## Escherichia coli Uncharacterized NAD(P)H oxidoreductase YcaK (ycaK)

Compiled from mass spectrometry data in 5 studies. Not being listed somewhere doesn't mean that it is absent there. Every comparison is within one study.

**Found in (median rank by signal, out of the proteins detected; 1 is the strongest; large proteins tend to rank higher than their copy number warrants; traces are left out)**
  cultured cells — no. 1500 of 2300 (4 studies, 1200 to 1700)

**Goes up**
  Escherichia coli K-12 MG1655 cells grown in MOPS glucose minimal medium; fur deletion vs wild type, aerobic growth: 2.1× (n=3)

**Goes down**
  Escherichia coli cells grown in M9 minimal medium; glucose plus casamino acids vs glucose only, strain LY177: 1.8× (n=3)